# Trypanosoma cruzi TCDM_07957 – U3 small nucleolar RNA-associated protein 6

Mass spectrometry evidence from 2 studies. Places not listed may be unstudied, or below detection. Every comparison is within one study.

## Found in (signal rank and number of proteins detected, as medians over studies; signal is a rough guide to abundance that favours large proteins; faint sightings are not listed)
  cultured cells | rank 2400 of 3700 (1 study)

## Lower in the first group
  metacyclic trypomastigotes vs epimastigotes, in Trypanosoma cruzi Sylvio X10 metacyclic trypomastigotes purified from culture vs Trypanosoma cruzi Sylvio X10 epimastigotes from axenic culture: 2.2× (n=4)
  amastigotes vs epimastigotes, in Trypanosoma cruzi Sylvio X10 amastigotes purified from infected H9-C2 cardiomyocyte cultures vs Trypanosoma cruzi Sylvio X10 epimastigotes from axenic culture: 1.7× (n=4)